**Homo sapiens Oncoprotein-induced transcript 3 protein (OIT3)**

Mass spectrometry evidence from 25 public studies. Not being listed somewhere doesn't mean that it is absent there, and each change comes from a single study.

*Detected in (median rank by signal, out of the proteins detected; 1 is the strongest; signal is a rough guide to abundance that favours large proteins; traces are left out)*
- blood plasma — #390 of 930 (5 studies, 340 to 690)
- liver sinusoidal endothelial cells — #1700 of 6800 (1 study)
- urine — #1300 of 2100 (2 studies, 1300 to 1400)
- liver — #4100 of 6100 (5 studies, 2800 to 4700)

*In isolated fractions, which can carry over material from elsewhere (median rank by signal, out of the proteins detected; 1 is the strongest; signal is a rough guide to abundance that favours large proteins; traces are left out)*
- blood plasma, depleted of abundant proteins — #470 of 2200 (5 studies, 260 to 810)

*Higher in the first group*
- immediately after sprint-interval exercise vs before exercise, in blood plasma of adults undergoing sprint-interval exercise: 2.1× (n=8)
- gastric carcinoma after surgery vs healthy controls, in low molecular weight protein fraction of human serum: 1.6× (n=13)
- reconditioning with whole blood vs decellularized, in tissue-engineered human veins: 2.1× (n=15)

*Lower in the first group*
- 4 months after COVID-19 vs acute phase, in serum from human adults depleted of abundant proteins: 1.6× (n=16)
- Inflachromene (5 days) vs untreated, in proliferative early-passage human IMR90 lung fibroblasts: quantified only in untreated (n=3)
- hepatocellular carcinoma tumor vs adjacent non-tumor tissue, in liver tissue from patients with hepatocellular carcinoma: 3.3× (n=124)
- hepatocellular carcinoma tumor vs matched adjacent non-tumor tissue, in liver tissue of hepatocellular carcinoma patients: quantified only in adjacent normal (n=8)